## 312 – Mitochondrial assembly of ribosomal large subunit protein 1 in Drosophila melanogaster

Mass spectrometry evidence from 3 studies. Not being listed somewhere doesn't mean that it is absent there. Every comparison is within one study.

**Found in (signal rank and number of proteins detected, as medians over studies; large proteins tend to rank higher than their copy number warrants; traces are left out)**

prepupa | rank 2700 of 6900 (1 study)
larva | rank 2800 of 5100 (2 studies, 2600 to 3000)

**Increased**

heterozygous dilp1 mutation vs mtDNA mutator alone, in whole third instar Drosophila melanogaster larvae: 1.8x (n=4)

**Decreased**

POLγ exonuclease-deficient mtDNA mutator vs tamas wild-type control, in whole third instar Drosophila melanogaster larvae: 1.7x (n=4)

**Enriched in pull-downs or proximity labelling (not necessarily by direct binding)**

formaldehyde crosslinked vs non-crosslinked, in oligo-dT polyA+ RNA pull-downs from Drosophila S2 cells: 4.8x (n=3)